CKLF-like MARVEL transmembrane domain containing 4 (Cmtm4), Rattus norvegicus

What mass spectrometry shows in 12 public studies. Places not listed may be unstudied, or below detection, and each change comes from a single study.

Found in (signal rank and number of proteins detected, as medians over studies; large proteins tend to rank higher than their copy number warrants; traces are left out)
kidney tubules: no. 610 of 5900 (1 study)
glomerulus: no. 1200 of 6200 (1 study)
hippocampus: no. 3000 of 6800 (4 studies, 1400 to 3600)
neurointermediate lobe of pituitary: no. 3400 of 6800 (1 study)
cerebral cortex: no. 2600 of 3900 (1 study)
trigeminal ganglion: no. 2900 of 4800 (1 study)
INS-1E cells: no. 5000 of 10000 (1 study)

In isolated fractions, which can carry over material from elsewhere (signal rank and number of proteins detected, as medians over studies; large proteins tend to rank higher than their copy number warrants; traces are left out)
brain, synaptic vesicles: no. 220 of 3200 (1 study)

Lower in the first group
membrane-enriched fraction of rat L6 myoblast cell line differentiated into myotubes; 3 days of differentiation vs undifferentiated myoblasts: 1.4× (n=3)

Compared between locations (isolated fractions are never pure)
Rattus norvegicus brain; synaptic vesicle fraction vs synaptosome fraction: 5.8× higher (n=3)